PPN1 Endopolyphosphatase in Saccharomyces cerevisiae [Q04119]

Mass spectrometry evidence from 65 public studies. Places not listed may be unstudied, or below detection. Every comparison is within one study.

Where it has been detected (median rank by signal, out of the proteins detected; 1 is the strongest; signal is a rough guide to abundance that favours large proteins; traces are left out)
colonies: no. 590 of 2500 (1 study)
meiotic cells: no. 990 of 2600 (1 study)
cultured cells: no. 1500 of 3500 (54 studies, middle half 1200 to 1900)

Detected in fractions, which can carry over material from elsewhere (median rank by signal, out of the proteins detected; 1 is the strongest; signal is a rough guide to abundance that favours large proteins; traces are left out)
cultured cells, vacuoles: no. 100 of 1600 (4 studies, 54 to 210)
cultured cells, vacuolar membrane: no. 310 of 2600 (1 study)

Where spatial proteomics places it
vacuole: yeast cells

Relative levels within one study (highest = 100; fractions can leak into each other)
fractions of cultured cells: ER membranes, Rtn1 immunoisolation 100, crude membranes 30, carbonate-washed membranes 28, whole 20
fractions of cultured cells: 24,000 g pellet 100, 6,000 g pellet 98, 12,000 g pellet 80, 78,000 g pellet 68, down to cytosol 10

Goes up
nitrogen limitation (C/N 30) vs carbon limitation, in Saccharomyces cerevisiae chemostat cultures at dilution rate 0.2 per hour: 1.6-fold (n=2)
nitrogen limitation (C/N 50) vs carbon limitation, in Saccharomyces cerevisiae chemostat cultures at dilution rate 0.2 per hour: 2.3-fold (n=2)
nitrogen limitation (C/N 115) vs carbon limitation, in Saccharomyces cerevisiae chemostat cultures at dilution rate 0.2 per hour: 3.3-fold (n=2)
UPF3 deletion vs wild type, in Saccharomyces cerevisiae cells: 1.7-fold (n=4)

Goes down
Zeocin vs untreated, in wild-type cells, in chromatin fraction of alpha-factor G1-arrested Saccharomyces cerevisiae cells: 2.6-fold (n=3)
atg13 pho81 double deletion vs wild type, both under nitrogen starvation, in Saccharomyces cerevisiae W303-derived yeast cells: 1.5-fold (n=3)
desiccated and rehydrated soluble fraction vs total lysate, in clarified lysate of Saccharomyces cerevisiae BY4742 cells from log-phase culture: 1.7-fold (n=3)
oleate vs glucose as carbon source, in whole cells of Saccharomyces cerevisiae strain BY4741: 1.6-fold (n=4)
37 °C vs 23 °C in wild type, in mitochondria isolated from Saccharomyces cerevisiae YPH499 cells: 1.6-fold (n=4)

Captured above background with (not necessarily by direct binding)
Nhp2-myc pull-down vs control pull-down, in anti-myc immunoprecipitates from Saccharomyces cerevisiae cells: quantified only in Nhp2-myc IP (n=3)

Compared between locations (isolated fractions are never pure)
Elo3-isolated ER membranes vs whole cell lysate, in Saccharomyces cerevisiae cells expressing Elo3 bait grown in SCD complete medium: 3.1-fold higher (n=3)
Rtn1-isolated ER membranes vs whole cell lysate, in Saccharomyces cerevisiae cells expressing Rtn1 bait grown in SCD complete medium: 2.4-fold higher (n=3)